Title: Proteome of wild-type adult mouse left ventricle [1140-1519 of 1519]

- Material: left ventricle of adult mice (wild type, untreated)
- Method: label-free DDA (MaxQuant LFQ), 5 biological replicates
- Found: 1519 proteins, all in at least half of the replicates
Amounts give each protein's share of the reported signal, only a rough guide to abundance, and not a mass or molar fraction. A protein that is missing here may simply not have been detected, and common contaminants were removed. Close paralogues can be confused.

- Timm8b – Mitochondrial import inner membrane translocase subunit Tim8 B; 14 ppm
- Hprt1 – Hypoxanthine-guanine phosphoribosyltransferase; 14 ppm
- Dhrs7c – Dehydrogenase/reductase SDR family member 7C; 14 ppm
- Opa3 – Optic atrophy 3 protein homolog; 14 ppm, seen in 4 of 5
- Xpnpep1 – Xaa-Pro aminopeptidase 1; 14 ppm
- Ipo5 – Importin-5; 14 ppm
- Rab5a – Ras-related protein Rab-5A; 14 ppm
- Cst3 – Cystatin-C; 14 ppm, seen in 4 of 5
- Ube2k – Ubiquitin-conjugating enzyme E2 K; 14 ppm
- Vars1 – Valine--tRNA ligase; 14 ppm
- Pnp – Purine nucleoside phosphorylase; 14 ppm
- F13a1 – Coagulation factor XIII A chain; 14 ppm
- Mix23 – Protein MIX23; 14 ppm
- Mvp – Major vault protein; 14 ppm
- Arl6ip5 – PRA1 family protein 3; 14 ppm
- Txndc17 – Thioredoxin domain-containing protein 17; 14 ppm
- Mff – Mitochondrial fission factor; 14 ppm
- Myzap – Myocardial zonula adherens protein; 14 ppm
- Hopx – Homeodomain-only protein; 14 ppm
- Pptc7 – Protein phosphatase PTC7 homolog; 13 ppm
- Capn2 – Calpain-2 catalytic subunit; 13 ppm, seen in 4 of 5
- Acyp1 – Acylphosphatase-1; 13 ppm
- Tor1aip1 – Torsin-1A-interacting protein 1; 13 ppm, seen in 4 of 5
- Gfer – FAD-linked sulfhydryl oxidase ALR; 13 ppm, seen in 4 of 5
- Gcsh – Glycine cleavage system H protein, mitochondrial; 13 ppm, seen in 4 of 5
- Dsc2 – Desmocollin-2; 13 ppm
- Eif4b – Eukaryotic translation initiation factor 4B; 13 ppm, seen in 4 of 5
- Ddb1 – DNA damage-binding protein 1; 13 ppm
- Tom1l2 – TOM1-like protein 2; 13 ppm
- Svil – Supervillin; 13 ppm
- Fah – Fumarylacetoacetase; 13 ppm
- Sars2 – Serine--tRNA ligase, mitochondrial; 13 ppm
- Mat2a – S-adenosylmethionine synthase isoform type-2; 13 ppm
- Napa – Alpha-soluble NSF attachment protein; 13 ppm
- Dynlrb1 – Dynein light chain roadblock-type 1; 13 ppm
- Mtch1 – Mitochondrial carrier homolog 1; 13 ppm, seen in 4 of 5
- Map2k2 – Dual specificity mitogen-activated protein kinase kinase 2; 13 ppm
- Ndufaf4 – NADH dehydrogenase [ubiquinone] 1 alpha subcomplex assembly factor 4; 13 ppm
- Ddah2 – Putative hydrolase DDAH2; 13 ppm
- Pex19 – Peroxisomal biogenesis factor 19; 13 ppm, seen in 4 of 5
- Ppid – Peptidyl-prolyl cis-trans isomerase D; 13 ppm
- Macf1 – Microtubule-actin cross-linking factor 1, isoforms 1/2/3/4; 13 ppm, seen in 3 of 5
- B2m – Beta-2-microglobulin; 13 ppm
- Acacb – Acetyl-CoA carboxylase 2; 13 ppm
- Rpl9 – Large ribosomal subunit protein uL6; 13 ppm
- Atpaf1 – ATP synthase mitochondrial F1 complex assembly factor 1; 13 ppm
- Ranbp1 – Ran-specific GTPase-activating protein; 13 ppm, seen in 4 of 5
- Ppil1 – Peptidyl-prolyl cis-trans isomerase-like 1; 13 ppm, seen in 4 of 5
- Fbln5 – Fibulin-5; 12 ppm
- Yars1 – Tyrosine--tRNA ligase, cytoplasmic; 12 ppm, seen in 4 of 5
- Snrpd2 – Small nuclear ribonucleoprotein Sm D2; 12 ppm, seen in 4 of 5
- Dnm2 – Dynamin-2; 12 ppm
- Slc2a4 – Solute carrier family 2, facilitated glucose transporter member 4; 12 ppm
- Phyhd1 – Phytanoyl-CoA dioxygenase domain-containing protein 1; 12 ppm
- Sh3kbp1 – SH3 domain-containing kinase-binding protein 1; 12 ppm, seen in 4 of 5
- Pbxip1 – Pre-B-cell leukemia transcription factor-interacting protein 1; 12 ppm, seen in 4 of 5
- Gstm7 – Glutathione S-transferase Mu 7; 12 ppm
- Copa – Coatomer subunit alpha; 12 ppm
- Tiprl – TIP41-like protein; 12 ppm, seen in 3 of 5
- Cryz – Quinone oxidoreductase; 12 ppm, seen in 4 of 5
- Slc12a7 – Solute carrier family 12 member 7; 12 ppm, seen in 4 of 5
- Rpl3 – Large ribosomal subunit protein uL3; 12 ppm
- Egfr – Epidermal growth factor receptor; 12 ppm, seen in 4 of 5
- Tollip – Toll-interacting protein; 12 ppm, seen in 4 of 5
- Dnajb4 – DnaJ homolog subfamily B member 4; 12 ppm
- Apoc1 – Apolipoprotein C-I; 12 ppm
- Hspa12b – Heat shock 70 kDa protein 12B; 12 ppm, seen in 4 of 5
- Myadm – Myeloid-associated differentiation marker; 12 ppm
- Rpl27 – Large ribosomal subunit protein eL27; 12 ppm
- Kpna3 – Importin subunit alpha-4; 12 ppm
- Acsf2 – Medium-chain acyl-CoA ligase ACSF2, mitochondrial; 12 ppm
- Rpl19 – Large ribosomal subunit protein eL19; 12 ppm, seen in 3 of 5
- Rpl7a – Large ribosomal subunit protein eL8; 12 ppm
- Cops3 – COP9 signalosome complex subunit 3; 12 ppm, seen in 4 of 5
- Cbx3 – Chromobox protein homolog 3; 11 ppm
- Capza1 – F-actin-capping protein subunit alpha-1; 11 ppm
- Skt – Sickle tail protein; 11 ppm, seen in 3 of 5
- Flot1 – Flotillin-1; 11 ppm, seen in 4 of 5
- Sco1 – Protein SCO1 homolog, mitochondrial; 11 ppm, seen in 4 of 5
- Pmm2 – Phosphomannomutase 2; 11 ppm
- Scrn2 – Secernin-2; 11 ppm
- Ppm1a – Protein phosphatase 1A; 11 ppm, seen in 3 of 5
- Mrps23 – Small ribosomal subunit protein mS23; 11 ppm, seen in 4 of 5
- Mrpl1 – Large ribosomal subunit protein uL1m; 11 ppm, seen in 4 of 5
- Copb1 – Coatomer subunit beta; 11 ppm, seen in 4 of 5
- Ddost – Dolichyl-diphosphooligosaccharide--protein glycosyltransferase 48 kDa subunit; 11 ppm
- Jpt1 – Jupiter microtubule associated homolog 1; 11 ppm
- Cops8 – COP9 signalosome complex subunit 8; 11 ppm
- Tubb6 – Tubulin beta-6 chain; 11 ppm, seen in 3 of 5
- Aars1 – Alanine--tRNA ligase, cytoplasmic; 11 ppm
- Snx3 – Sorting nexin-3; 11 ppm
- Farsa – Phenylalanine--tRNA ligase alpha subunit; 11 ppm
- Sars1 – Serine--tRNA ligase, cytoplasmic; 11 ppm, seen in 4 of 5
- Atp6v1b2 – V-type proton ATPase subunit B, brain isoform; 11 ppm
- Ighg1 – Ig gamma-1 chain C region secreted form; 11 ppm, seen in 4 of 5
- Pea15 – Astrocytic phosphoprotein PEA-15; 11 ppm
- Agpat3 – 1-acyl-sn-glycerol-3-phosphate acyltransferase gamma; 11 ppm
- Ephx1 – Epoxide hydrolase 1; 11 ppm, seen in 4 of 5
- Dmac2l – ATP synthase subunit s, mitochondrial; 11 ppm
- Slk – STE20-like serine/threonine-protein kinase; 11 ppm, seen in 4 of 5
- Rab21 – Ras-related protein Rab-21; 11 ppm
- Srsf2 – Serine/arginine-rich splicing factor 2; 11 ppm, seen in 4 of 5
- Dhdh – Trans-1,2-dihydrobenzene-1,2-diol dehydrogenase; 11 ppm
- Srsf7 – Serine/arginine-rich splicing factor 7; 11 ppm, seen in 3 of 5
- Atp6v1a – V-type proton ATPase catalytic subunit A; 11 ppm
- Cul5 – Cullin-5; 11 ppm
- Crk – Adapter molecule crk; 10 ppm
- Pdp1 – [Pyruvate dehydrogenase [acetyl-transferring]]-phosphatase 1, mitochondrial; 10 ppm, seen in 3 of 5
- Bckdk – Branched-chain alpha-ketoacid dehydrogenase kinase; 10 ppm
- Snrpd3 – Small nuclear ribonucleoprotein Sm D3; 10 ppm
- Pdia4 – Protein disulfide-isomerase A4; 10 ppm
- Lpp – Lipoma-preferred partner homolog; 10 ppm, seen in 3 of 5
- Gpx3 – Glutathione peroxidase 3; 10 ppm, seen in 3 of 5
- Psmb3 – Proteasome subunit beta type-3; 10 ppm
- Hdhd5 – Haloacid dehalogenase-like hydrolase domain-containing 5; 10 ppm
- Cuta – Protein CutA; 10 ppm, seen in 4 of 5
- Lyrm4 – LYR motif-containing protein 4; 10 ppm
- Aldh1a1 – Aldehyde dehydrogenase 1A1; 10 ppm
- Cobll1 – Cordon-bleu protein-like 1; 10 ppm
- Mecp2 – Methyl-CpG-binding protein 2; 10 ppm
- Dpp3 – Dipeptidyl peptidase 3; 10 ppm
- Sh3bgrl – Adapter Sh3bgrl; 10 ppm
- Etf1 – Eukaryotic peptide chain release factor subunit 1; 10 ppm
- Cmc1 – COX assembly mitochondrial protein homolog; 10 ppm
- Rps23 – Small ribosomal subunit protein uS12; 10 ppm
- Inpp5a – Inositol polyphosphate-5-phosphatase A; 10 ppm
- Caprin1 – Caprin-1; 10 ppm
- Ctsz – Cathepsin Z; 9.9 ppm, seen in 4 of 5
- Banf1 – Barrier-to-autointegration factor; 9.9 ppm
- Sec22b – Vesicle-trafficking protein SEC22b; 9.8 ppm, seen in 4 of 5
- Myh10 – Myosin-10; 9.8 ppm
- Ptrh2 – Peptidyl-tRNA hydrolase 2, mitochondrial; 9.7 ppm
- Eif5 – Eukaryotic translation initiation factor 5; 9.7 ppm, seen in 4 of 5
- Arpc5l – Actin-related protein 2/3 complex subunit 5-like protein; 9.6 ppm
- Strn3 – Striatin-3; 9.6 ppm, seen in 4 of 5
- Cenpv – Centromere protein V; 9.6 ppm
- Eif3c – Eukaryotic translation initiation factor 3 subunit C; 9.6 ppm, seen in 4 of 5
- Aldh7a1 – Alpha-aminoadipic semialdehyde dehydrogenase; 9.5 ppm
- Tuba1c – Tubulin alpha-1C chain; 9.5 ppm, seen in 4 of 5
- Npepl1 – Probable aminopeptidase NPEPL1; 9.5 ppm
- Sec13 – Protein SEC13 homolog; 9.5 ppm, seen in 4 of 5
- Purb – Transcriptional regulator protein Pur-beta; 9.5 ppm
- Mrpl46 – Large ribosomal subunit protein mL46; 9.4 ppm
- Sec31a – Protein transport protein Sec31A; 9.4 ppm
- RTRAF – RNA transcription, translation and transport factor protein; 9.4 ppm
- Inhca – Inhibitor of carbonic anhydrase; 9.3 ppm, seen in 3 of 5
- Rbbp9 – Serine hydrolase RBBP9; 9.3 ppm, seen in 3 of 5
- Khsrp – Far upstream element-binding protein 2; 9.2 ppm, seen in 4 of 5
- Bcs1l – Mitochondrial chaperone BCS1; 9.2 ppm
- Cab39 – Calcium-binding protein 39; 9.2 ppm, seen in 4 of 5
- Hmox2 – Heme oxygenase 2; 9.2 ppm
- Rock2 – Rho-associated protein kinase 2; 9.2 ppm
- Lzic – Protein LZIC; 9 ppm, seen in 4 of 5
- Hars1 – Histidine--tRNA ligase, cytoplasmic; 9 ppm
- Tigar – Fructose-2,6-bisphosphatase TIGAR; 9 ppm
- Prkaa2 – 5'-AMP-activated protein kinase catalytic subunit alpha-2; 8.9 ppm
- Rbm3 – RNA-binding protein 3; 8.9 ppm, seen in 3 of 5
- Aspn – Asporin; 8.9 ppm, seen in 3 of 5
- Romo1 – Reactive oxygen species modulator 1; 8.9 ppm, seen in 3 of 5
- Pm20d2 – Xaa-Arg dipeptidase; 8.8 ppm
- Dhx9 – ATP-dependent RNA helicase A; 8.8 ppm
- Rbm24/Rbm38 – RNA-binding protein 24; 8.8 ppm
- Hmbs – Porphobilinogen deaminase; 8.8 ppm
- Mrps27 – Small ribosomal subunit protein mS27; 8.8 ppm, seen in 4 of 5
- Wars1 – Tryptophan--tRNA ligase, cytoplasmic; 8.8 ppm, seen in 4 of 5
- Khdrbs1 – KH domain-containing, RNA-binding, signal transduction-associated protein 1; 8.7 ppm
- Podxl – Podocalyxin; 8.7 ppm, seen in 4 of 5
- Tmx2 – Thioredoxin-related transmembrane protein 2; 8.7 ppm, seen in 4 of 5
- Lypla2 – Acyl-protein thioesterase 2; 8.5 ppm
- Rbbp7 – Histone-binding protein RBBP7; 8.5 ppm, seen in 4 of 5
- Rpl28 – Large ribosomal subunit protein eL28; 8.5 ppm, seen in 4 of 5
- Camk2g – Calcium/calmodulin-dependent protein kinase type II subunit gamma; 8.5 ppm
- Vat1 – Synaptic vesicle membrane protein VAT-1 homolog; 8.5 ppm
- Eif4e – Eukaryotic translation initiation factor 4E; 8.5 ppm, seen in 3 of 5
- Mrpl41 – Large ribosomal subunit protein mL41; 8.4 ppm
- Prpf19 – Pre-mRNA-processing factor 19; 8.4 ppm, seen in 4 of 5
- Gda – Guanine deaminase; 8.3 ppm, seen in 4 of 5
- Lin7c/Lin7a – Protein lin-7 homolog C; 8.3 ppm, seen in 4 of 5
- Gps1 – COP9 signalosome complex subunit 1; 8.3 ppm, seen in 4 of 5
- Cfb – Complement factor B; 8.3 ppm, seen in 3 of 5
- Snap23 – Synaptosomal-associated protein 23; 8.3 ppm
- Stk39 – STE20/SPS1-related proline-alanine-rich protein kinase; 8.2 ppm, seen in 4 of 5
- Nsf – Vesicle-fusing ATPase; 8.2 ppm, seen in 3 of 5
- Bgn – Biglycan; 8.2 ppm, seen in 4 of 5
- Pcnp – PEST proteolytic signal-containing nuclear protein; 8.2 ppm, seen in 3 of 5
- Lman2 – Vesicular integral-membrane protein VIP36; 8.2 ppm
- Mrps9 – Small ribosomal subunit protein uS9m; 8.1 ppm
- Snd1 – Staphylococcal nuclease domain-containing protein 1; 8 ppm, seen in 4 of 5
- Tbcb – Tubulin-folding cofactor B; 8 ppm, seen in 4 of 5
- Fam210a – Protein FAM210A; 8 ppm, seen in 4 of 5
- Hdhd3 – Haloacid dehalogenase-like hydrolase domain-containing protein 3; 7.9 ppm
- S100a10 – Protein S100-A10; 7.9 ppm, seen in 3 of 5
- Atpaf2 – ATP synthase mitochondrial F1 complex assembly factor 2; 7.9 ppm
- Afm – Afamin; 7.9 ppm, seen in 3 of 5
- Tbca – Tubulin-specific chaperone A; 7.8 ppm, seen in 3 of 5
- Fdxr – NADPH:adrenodoxin oxidoreductase, mitochondrial; 7.8 ppm
- Psme2 – Proteasome activator complex subunit 2; 7.8 ppm, seen in 3 of 5
- Nadk2 – NAD kinase 2, mitochondrial; 7.8 ppm, seen in 4 of 5
- Igkc – Immunoglobulin kappa constant; 7.7 ppm, seen in 4 of 5
- Popdc2 – Popeye domain-containing protein 2; 7.7 ppm
- Hsph1 – Heat shock protein 105 kDa; 7.7 ppm, seen in 4 of 5
- Mrps7 – Small ribosomal subunit protein uS7m; 7.7 ppm
- Sec23a – Protein transport protein Sec23A; 7.6 ppm
- Myl12b – Myosin regulatory light chain 12B; 7.6 ppm, seen in 3 of 5
- Pafah1b2 – Platelet-activating factor acetylhydrolase IB subunit alpha2; 7.5 ppm, seen in 4 of 5
- Rpl31 – Large ribosomal subunit protein eL31; 7.5 ppm, seen in 3 of 5
- Fhod3 – FH1/FH2 domain-containing protein 3; 7.5 ppm, seen in 4 of 5
- Ptcd3 – Small ribosomal subunit protein mS39; 7.5 ppm, seen in 4 of 5
- Ap2a1 – AP-2 complex subunit alpha-1; 7.5 ppm
- Pdk4 – [Pyruvate dehydrogenase (acetyl-transferring)] kinase isozyme 4, mitochondrial; 7.5 ppm, seen in 3 of 5
- Ufm1 – Ubiquitin-fold modifier 1; 7.5 ppm
- Pcyox1 – Prenylcysteine oxidase 1; 7.5 ppm, seen in 4 of 5
- Pitpna – Phosphatidylinositol transfer protein alpha isoform; 7.5 ppm, seen in 3 of 5
- Syne1 – Nesprin-1; 7.5 ppm
- Sacm1l – Phosphatidylinositol-3-phosphatase SAC1; 7.4 ppm, seen in 4 of 5
- Clta – Clathrin light chain A; 7.4 ppm, seen in 3 of 5
- Actr1a – Alpha-centractin; 7.4 ppm, seen in 3 of 5
- Fetub – Fetuin-B; 7.4 ppm, seen in 3 of 5
- Rap1b – Ras-related protein Rap-1b; 7.4 ppm, seen in 4 of 5
- Eif3e – Eukaryotic translation initiation factor 3 subunit E; 7.4 ppm
- Cpped1 – Serine/threonine-protein phosphatase CPPED1; 7.4 ppm
- Cavin3 – Caveolae-associated protein 3; 7.4 ppm
- Fubp1 – Far upstream element-binding protein 1; 7.3 ppm, seen in 4 of 5
- Mtx1 – Metaxin-1; 7.3 ppm, seen in 4 of 5
- Ddx6 – Probable ATP-dependent RNA helicase DDX6; 7.3 ppm, seen in 4 of 5
- Maip1 – m-AAA protease-interacting protein 1, mitochondrial; 7.3 ppm
- Cbr2 – Carbonyl reductase [NADPH] 2; 7.2 ppm, seen in 4 of 5
- Mcat – Malonyl-CoA-acyl carrier protein transacylase, mitochondrial; 7.2 ppm
- Tbrg4 – FAST kinase domain-containing protein 4; 7.2 ppm
- Nucb1 – Nucleobindin-1; 7.1 ppm, seen in 3 of 5
- Timm23 – Mitochondrial import inner membrane translocase subunit Tim23; 7.1 ppm
- Parva – Alpha-parvin; 7.1 ppm, seen in 4 of 5
- Nudt7 – Peroxisomal coenzyme A diphosphatase NUDT7; 7 ppm, seen in 4 of 5
- Srprb – Signal recognition particle receptor subunit beta; 7 ppm
- Tst – Thiosulfate sulfurtransferase; 6.9 ppm, seen in 3 of 5
- Lrpap1 – Alpha-2-macroglobulin receptor-associated protein; 6.8 ppm
- Clint1 – Clathrin interactor 1; 6.7 ppm
- Postn – Periostin; 6.6 ppm, seen in 3 of 5
- Rps29 – Small ribosomal subunit protein uS14; 6.6 ppm, seen in 3 of 5
- Aamdc – Mth938 domain-containing protein; 6.6 ppm, seen in 4 of 5
- Bzw2 – eIF5-mimic protein 1; 6.6 ppm
- Hnrnpdl – Heterogeneous nuclear ribonucleoprotein D-like; 6.4 ppm, seen in 4 of 5
- Nt5c2 – Cytosolic purine 5'-nucleotidase; 6.4 ppm
- Mapk14 – Mitogen-activated protein kinase 14; 6.4 ppm, seen in 4 of 5
- Csnk2a1 – Casein kinase II subunit alpha; 6.3 ppm
- Erp29 – Endoplasmic reticulum resident protein 29; 6.2 ppm, seen in 4 of 5
- Slc25a22 – Mitochondrial glutamate carrier 1; 6.2 ppm, seen in 4 of 5
- Hspb3 – Heat shock protein beta-3; 6.2 ppm, seen in 3 of 5
- Eif3d – Eukaryotic translation initiation factor 3 subunit D; 6.2 ppm, seen in 4 of 5
- Poldip2 – Polymerase delta-interacting protein 2; 6.2 ppm, seen in 4 of 5
- Prkag1 – 5'-AMP-activated protein kinase subunit gamma-1; 6.2 ppm
- Akap1 – A-kinase anchor protein 1, mitochondrial; 6.1 ppm, seen in 3 of 5
- Tpp2 – Tripeptidyl-peptidase 2; 6.1 ppm, seen in 3 of 5
- Efhd2 – EF-hand domain-containing protein D2; 6.1 ppm, seen in 3 of 5
- Kpna4 – Importin subunit alpha-3; 6.1 ppm, seen in 4 of 5
- Mrps31 – Small ribosomal subunit protein mS31; 6 ppm, seen in 3 of 5
- Stoml2 – Stomatin-like protein 2, mitochondrial; 6 ppm, seen in 4 of 5
- Pls3 – Plastin-3; 6 ppm, seen in 3 of 5
- FAM120A – Constitutive coactivator of PPAR-gamma-like protein 1; 6 ppm, seen in 4 of 5
- Blmh – Bleomycin hydrolase; 6 ppm, seen in 3 of 5
- Ca4 – Carbonic anhydrase 4; 6 ppm, seen in 4 of 5
- Fitm1 – Fat storage-inducing transmembrane protein 1; 5.9 ppm
- Lman1 – Protein ERGIC-53; 5.9 ppm, seen in 3 of 5
- Pdxk – Pyridoxal kinase; 5.9 ppm
- Pfdn2 – Prefoldin subunit 2; 5.9 ppm
- Gls – Glutaminase kidney isoform, mitochondrial; 5.9 ppm
- Chp1 – Calcineurin B homologous protein 1; 5.8 ppm
- Lmcd1 – LIM and cysteine-rich domains protein 1; 5.8 ppm, seen in 4 of 5
- Rdh14 – Retinol dehydrogenase 14; 5.8 ppm, seen in 4 of 5
- Tmem109 – Voltage-gated monoatomic cation channel TMEM109; 5.8 ppm, seen in 3 of 5
- Timm21 – Mitochondrial import inner membrane translocase subunit Tim21; 5.7 ppm, seen in 3 of 5
- Scamp3 – Secretory carrier-associated membrane protein 3; 5.7 ppm, seen in 4 of 5
- Chmp4b – Charged multivesicular body protein 4b; 5.7 ppm, seen in 3 of 5
- Arf4 – ADP-ribosylation factor 4; 5.7 ppm, seen in 3 of 5
- Cd47 – Leukocyte surface antigen CD47; 5.7 ppm, seen in 4 of 5
- Dbnl – Drebrin-like protein; 5.7 ppm, seen in 3 of 5
- Elavl1 – ELAV-like protein 1; 5.6 ppm, seen in 3 of 5
- Pdap1 – 28 kDa heat- and acid-stable phosphoprotein; 5.5 ppm, seen in 3 of 5
- Clic5 – Chloride intracellular channel protein 5; 5.5 ppm, seen in 3 of 5
- Spag9 – C-Jun-amino-terminal kinase-interacting protein 4; 5.5 ppm, seen in 3 of 5
- Vwa1 – von Willebrand factor A domain-containing protein 1; 5.5 ppm, seen in 4 of 5
- Rdh13 – Retinol dehydrogenase 13; 5.5 ppm, seen in 3 of 5
- Rab5c – Ras-related protein Rab-5C; 5.5 ppm, seen in 3 of 5
- Grsf1 – G-rich sequence factor 1; 5.5 ppm
- Snrpd1 – Small nuclear ribonucleoprotein Sm D1; 5.4 ppm, seen in 4 of 5
- Erp44 – Endoplasmic reticulum resident protein 44; 5.4 ppm, seen in 3 of 5
- Rhot1 – Mitochondrial Rho GTPase 1; 5.4 ppm, seen in 4 of 5
- Pank4 – 4'-phosphopantetheine phosphatase; 5.4 ppm, seen in 4 of 5
- Fscn1 – Fascin; 5.4 ppm, seen in 3 of 5
- Ctnnd1 – Catenin delta-1; 5.3 ppm, seen in 3 of 5
- Bag6 – Large proline-rich protein BAG6; 5.3 ppm
- Vbp1 – Prefoldin subunit 3; 5.3 ppm, seen in 4 of 5
- Gsk3b – Glycogen synthase kinase-3 beta; 5.3 ppm, seen in 3 of 5
- Cpox – Oxygen-dependent coproporphyrinogen-III oxidase, mitochondrial; 5.3 ppm, seen in 3 of 5
- Rpl38 – Large ribosomal subunit protein eL38; 5.2 ppm
- H2-Q10 – H-2 class I histocompatibility antigen, Q10 alpha chain; 5.2 ppm, seen in 3 of 5
- Mrps26 – Small ribosomal subunit protein mS26; 5.2 ppm, seen in 4 of 5
- Vti1b – Vesicle transport through interaction with t-SNAREs homolog 1B; 5.2 ppm, seen in 4 of 5
- Isca1 – Iron-sulfur cluster assembly 1 homolog, mitochondrial; 5.2 ppm, seen in 3 of 5
- Ly6c1/Ly6c2 – Lymphocyte antigen 6C1; 5.2 ppm, seen in 3 of 5
- Entpd1 – Ectonucleoside triphosphate diphosphohydrolase 1; 5.1 ppm, seen in 4 of 5
- Gng12 – Guanine nucleotide-binding protein G(I)/G(S)/G(O) subunit gamma-12; 5.1 ppm, seen in 3 of 5
- Gspt1 – Eukaryotic peptide chain release factor GTP-binding subunit ERF3A; 5.1 ppm, seen in 3 of 5
- Ivns1abp – Influenza virus NS1A-binding protein homolog; 5 ppm, seen in 3 of 5
- Ppp5c – Serine/threonine-protein phosphatase 5; 5 ppm, seen in 3 of 5
- Ehbp1l1 – EH domain-binding protein 1-like protein 1; 5 ppm, seen in 3 of 5
- Rab3a – Ras-related protein Rab-3A; 5 ppm, seen in 3 of 5
- Mcam – Cell surface glycoprotein MUC18; 4.9 ppm, seen in 3 of 5
- Rad23a – UV excision repair protein RAD23 homolog A; 4.9 ppm, seen in 3 of 5
- Psmd9 – 26S proteasome non-ATPase regulatory subunit 9; 4.9 ppm, seen in 3 of 5
- Mrps35 – Small ribosomal subunit protein mS35; 4.9 ppm, seen in 3 of 5
- Mars1 – Methionine--tRNA ligase, cytoplasmic; 4.8 ppm, seen in 4 of 5
- Emd – Emerin; 4.8 ppm, seen in 3 of 5
- Aprt – Adenine phosphoribosyltransferase; 4.8 ppm, seen in 3 of 5
- Oplah – 5-oxoprolinase; 4.8 ppm, seen in 3 of 5
- Ide – Insulin-degrading enzyme; 4.8 ppm, seen in 3 of 5
- Fhl3 – Four and a half LIM domains protein 3; 4.7 ppm, seen in 4 of 5
- Get3 – ATPase GET3; 4.7 ppm, seen in 4 of 5
- Stx12 – Syntaxin-12; 4.7 ppm, seen in 3 of 5
- Hddc3 – Guanosine-3',5'-bis(diphosphate) 3'-pyrophosphohydrolase MESH1; 4.6 ppm, seen in 3 of 5
- Sugt1 – Protein SGT1 homolog; 4.6 ppm, seen in 3 of 5
- Pyurf – Protein preY, mitochondrial; 4.6 ppm, seen in 4 of 5
- Trip10 – Cdc42-interacting protein 4; 4.6 ppm, seen in 3 of 5
- Mrpl28 – Large ribosomal subunit protein bL28m; 4.5 ppm, seen in 4 of 5
- Srsf1 – Serine/arginine-rich splicing factor 1; 4.4 ppm, seen in 3 of 5
- Dctn3 – Dynactin subunit 3; 4.4 ppm, seen in 3 of 5
- Dcun1d2 – DCN1-like protein 2; 4.4 ppm, seen in 3 of 5
- Mcts1 – Malignant T-cell-amplified sequence 1; 4.4 ppm, seen in 3 of 5
- Gpt – Alanine aminotransferase 1; 4.4 ppm, seen in 3 of 5
- Pecam1 – Platelet endothelial cell adhesion molecule; 4.4 ppm, seen in 3 of 5
- Ptpa – Serine/threonine-protein phosphatase 2A activator; 4.3 ppm, seen in 3 of 5
- Ruvbl2 – RuvB-like 2; 4.3 ppm, seen in 4 of 5
- Psmd8 – 26S proteasome non-ATPase regulatory subunit 8; 4.2 ppm, seen in 3 of 5
- Cisd2 – CDGSH iron-sulfur domain-containing protein 2; 4.2 ppm, seen in 3 of 5
- Cops6 – COP9 signalosome complex subunit 6; 4.1 ppm, seen in 3 of 5
- Mrpl19 – Large ribosomal subunit protein bL19m; 4.1 ppm, seen in 4 of 5
- Apoc3 – Apolipoprotein C-III; 4.1 ppm, seen in 3 of 5
- Mmab – Corrinoid adenosyltransferase MMAB; 3.9 ppm, seen in 3 of 5
- Ecsit – Evolutionarily conserved signaling intermediate in Toll pathway, mitochondrial; 3.9 ppm, seen in 3 of 5
- Mtfr1l – Mitochondrial fission regulator 1-like; 3.9 ppm, seen in 3 of 5
- Rps24 – Small ribosomal subunit protein eS24; 3.8 ppm, seen in 3 of 5
- Tspo – Translocator protein; 3.8 ppm, seen in 3 of 5
- Samhd1 – Deoxynucleoside triphosphate triphosphohydrolase SAMHD1; 3.8 ppm, seen in 3 of 5
- Rras – Ras-related protein R-Ras; 3.8 ppm, seen in 3 of 5
- Arpp19 – cAMP-regulated phosphoprotein 19; 3.8 ppm, seen in 3 of 5
- Eif1ax/Eif1a – Eukaryotic translation initiation factor 1A, X-chromosomal; 3.7 ppm, seen in 3 of 5
- Xirp2 – Xin actin-binding repeat-containing protein 2; 3.7 ppm, seen in 4 of 5
- Tecrl – Trans-2,3-enoyl-CoA reductase-like; 3.6 ppm, seen in 3 of 5
- Rhot2 – Mitochondrial Rho GTPase 2; 3.6 ppm, seen in 3 of 5
- Cygb – Cytoglobin; 3.4 ppm, seen in 3 of 5
- Rrad – GTP-binding protein RAD; 3.4 ppm, seen in 3 of 5
- Hint3 – Adenosine 5'-monophosphoramidase HINT3; 3.4 ppm, seen in 3 of 5
- Rnls – Renalase; 3.4 ppm, seen in 3 of 5
- Dcakd – Dephospho-CoA kinase domain-containing protein; 3.4 ppm, seen in 3 of 5
- Klc2 – Kinesin light chain 2; 3.3 ppm, seen in 3 of 5
- Esyt1 – Extended synaptotagmin-1; 3.3 ppm, seen in 3 of 5
- Sms – Spermine synthase; 3.2 ppm, seen in 3 of 5
- Rbp4 – Retinol-binding protein 4; 3.2 ppm, seen in 3 of 5
- Cdh5 – Cadherin-5; 3.2 ppm, seen in 3 of 5
- Ltbp4 – Latent-transforming growth factor beta-binding protein 4; 3.1 ppm, seen in 3 of 5
- Abce1 – ATP-binding cassette sub-family E member 1; 3.1 ppm, seen in 3 of 5
- Abcd3 – ATP-binding cassette sub-family D member 3; 3.1 ppm, seen in 3 of 5
- Mrpl37 – Large ribosomal subunit protein mL37; 3.1 ppm, seen in 3 of 5
- Myl4 – Myosin light chain 4; 3 ppm, seen in 3 of 5
- Adh1 – Alcohol dehydrogenase 1; 3 ppm, seen in 3 of 5
- Lrp1 – Prolow-density lipoprotein receptor-related protein 1; 2.9 ppm, seen in 3 of 5
- Iars1 – Isoleucine--tRNA ligase, cytoplasmic; 2.9 ppm, seen in 3 of 5
- Copg1 – Coatomer subunit gamma-1; 2.9 ppm, seen in 3 of 5
- Phyh – Phytanoyl-CoA dioxygenase, peroxisomal; 2.9 ppm, seen in 3 of 5
- Map7d1 – MAP7 domain-containing protein 1; 2.8 ppm, seen in 3 of 5
- Ddx17 – Probable ATP-dependent RNA helicase DDX17; 2.8 ppm, seen in 3 of 5
- Mrpl15 – Large ribosomal subunit protein uL15m; 2.8 ppm, seen in 3 of 5
- Guk1 – Guanylate kinase; 2.7 ppm, seen in 3 of 5
- Coq4 – Ubiquinone biosynthesis protein COQ4 homolog, mitochondrial; 2.6 ppm, seen in 3 of 5
- Pfdn5 – Prefoldin subunit 5; 2.6 ppm, seen in 3 of 5
- Tmx1 – Thioredoxin-related transmembrane protein 1; 2.5 ppm, seen in 3 of 5
- Kank2 – KN motif and ankyrin repeat domain-containing protein 2; 2.4 ppm, seen in 3 of 5
- Timm22 – Mitochondrial import inner membrane translocase subunit Tim22; 2.1 ppm, seen in 3 of 5
- Abhd10 – Palmitoyl-protein thioesterase ABHD10, mitochondrial; 2 ppm, seen in 3 of 5
- Prmt1/Prmt8 – Protein arginine N-methyltransferase 1; 1.8 ppm, seen in 3 of 5